# Slc29a2 – Equilibrative nucleoside transporter 2 in Rattus norvegicus

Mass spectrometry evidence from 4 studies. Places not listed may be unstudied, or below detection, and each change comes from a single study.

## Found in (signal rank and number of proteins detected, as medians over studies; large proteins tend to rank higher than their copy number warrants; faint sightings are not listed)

* lateral septum — rank 2400 of 3800 (1 study)
* bone marrow mesenchymal stromal cells — rank 4400 of 7300 (1 study)
* INS-1E cells — rank 6800 of 10000 (1 study)

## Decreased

* 3 days of differentiation vs undifferentiated myoblasts, in membrane-enriched fraction of rat L6 myoblast cell line differentiated into myotubes: 1.3-fold (n=3)
* 7-day myotubes vs undifferentiated myoblasts, in membrane-enriched fraction of rat L6 myoblast cell line differentiated into myotubes: 1.5-fold (n=3)